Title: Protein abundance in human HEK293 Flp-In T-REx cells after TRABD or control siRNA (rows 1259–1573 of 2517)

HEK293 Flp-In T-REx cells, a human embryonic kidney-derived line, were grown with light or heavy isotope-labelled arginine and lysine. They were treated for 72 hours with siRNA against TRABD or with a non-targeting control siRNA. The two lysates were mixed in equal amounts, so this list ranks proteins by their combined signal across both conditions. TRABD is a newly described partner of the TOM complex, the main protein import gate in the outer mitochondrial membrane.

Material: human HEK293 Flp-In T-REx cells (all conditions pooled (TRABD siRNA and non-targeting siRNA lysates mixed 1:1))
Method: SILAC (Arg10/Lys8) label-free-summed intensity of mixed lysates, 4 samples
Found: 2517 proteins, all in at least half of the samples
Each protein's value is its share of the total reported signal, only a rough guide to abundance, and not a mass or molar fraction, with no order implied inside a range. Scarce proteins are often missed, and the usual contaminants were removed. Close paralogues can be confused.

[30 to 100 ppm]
ABRACL
ADD1
ADRM1
AKAP12
ALDH1A2
ALDH5A1
ALKBH5
ANKRD35
AP2S1
AQR
ARF5
ARL1
ARL3
ARMT1
ARPC3
ATP1B1
ATP6V1G1
ATP6V1H
AUP1
BAX
BCAS2
BID
BRD2
BUD31
BZW2
CA2
CAB39
CALU
CARM1
CASK
CBFB
CBX1
CBX5
CC2D1A
CCAR1
CCDC30
CCDC47
CD2BP2
CEBPZ
CERS2
CFAP20
CHMP5
CHTOP
CIAPIN1
CISD1
CLINT1
CLNS1A
CLPTM1
CLTB
CNP
COIL
COPE
COPS8
COTL1
COX6C
CPD
CPSF7
CRABP2
CREG1
CRYZ
CSNK1A1
CSRP2
CSTF3
CUL1
CYB5A
DCTN2
DDX23
DDX50
DFFA
DHFR
DLAT
DLST
DNAJB11
DNAJC11
DPYSL5
DRAP1
DUSP3
DYNC1I2
ECPAS
EFHD2
EIF2B5
EIF4A2
EMC7
EMD
ENAH
EPB41L3
EXOSC10
EXOSC6
EXOSC9
FAF2
FAM136A
FAM3C
FAM98B
FDXR
FH
FIP1L1
FKBP10
FLOT2
FTO
FXR2
GABARAPL2
GAPVD1
GCLM
GNB2
GNG12
GNL1
GNL2
GNPDA1/GNPDA2
GNS
GSK3A
GTPBP1
GYS1
HDAC1
HGS
HIGD2A
HINT2
HMGN2
HNRNPC
IK
ILKAP
IMPA1
IPO11
ITPA
JAGN1
KIF11
KIF23
KIF2A
KLC1
LANCL1
LARP4B
LAS1L
LIG3
LIN7C/LIN7A
LMAN1
LPCAT1
LRPAP1
LSM14A
LSM2
LSM7
LSM8
LYPLA1
MAD2L1
MANF
MAP1S
MAP2K1
MBD3
MBNL1
MGST3
MIX23
MOB1A/MOB1B
MPDU1
MPST
MRE11
MRPL41
MRPL47
MRPS2
MRPS23
MRPS34
MTA1
MTDH
MTHFD2
MYO6
NAE1
NDRG1
NDUFB10
NDUFB9
NDUFS2
NDUFS8
NDUFV2
NHP2
NIFK
NIP7
NLE1
NOB1
NOC3L
NOC4L
NOL11
NOL6
NOP16
NPTN
NTPCR
NUDCD2
NUFIP2
NUP153
NUP160
NUP50
NUP98
NXF1
OGDH
PACSIN2
PAIP1
PBK
PCYOX1
PDCD2L
PDE12
PDLIM5
PDS5A
PFDN4
PGM2
PLRG1
PNPT1
POLDIP2
POLR1C
POLR2E
PPAN
PPID
PPIH
PPP1R12A/RAB29
PPP2R5D
PRPF31
PRPF4
PRPF6
PSMD10
PSMD9
PTDSS1
PTRH2
PUM3
PURA
PUS1
PWP1
RAD50
RAVER1
RBX1
RDH11
RER1
RFC2
RFC5
RNPS1
RPF2
RRBP1
RRP1
RTN3
SAFB2
SAMHD1
SAMM50
SARS2
SCFD1
SCP2
SEC61B
SEPHS1
SEPTIN9
SF3B5
SF3B6
SGPL1
SH3BGRL3
SH3GLB1
SLC12A2
SLC2A1
SLFN11
SMARCA4
SMCHD1
SMN1
SMNDC1
SMS
SNRPB2
SNW1
SPAG9
SPCS2
SQSTM1
SREK1
SRI
SSBP1
STX12
SUPT4H1
SUPT6H
SYNE1
SYNGR2
TAF15
TARS1
TBCE
TCEA1
TELO2
TEX10
TIAL1
TICAM2/TMED7
TIGAR
TIMM8B
TIPRL
TM9SF2
TMED10
TMED9
TMEM97
TMX2
TOMM20
TOMM6
TPP1
TRMT10C
TUBB2B
UBA3
UBE2E1
UBE2O
UBE2T
UBE2V1
UBTF
UCHL3
UCHL5
UFC1
UGDH
UGP2
UMPS
USO1
USP11
USP9X
UTP14A
UTP15
UTP20
VTA1
WDR12
WDR26
WDR43
XRCC1
YARS2
YKT6
ZRANB2
ZYX